Title: ARID4B AT-rich interaction domain 4B in Gallus gallus [A0A1D5PPZ1]

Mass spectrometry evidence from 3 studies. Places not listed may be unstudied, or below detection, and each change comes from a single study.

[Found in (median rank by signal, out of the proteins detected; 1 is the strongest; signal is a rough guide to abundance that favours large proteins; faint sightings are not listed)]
DT40 cells; no. 3100 of 6100 (1 study)
bursa of Fabricius (Gallus gallus with Reticuloendotheliosis virus); no. 3100 of 5600 (1 study)

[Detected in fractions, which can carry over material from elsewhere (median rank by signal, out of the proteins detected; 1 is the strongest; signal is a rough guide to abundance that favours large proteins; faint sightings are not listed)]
DT40 cells, chromatin; no. 1000 of 4200 (1 study)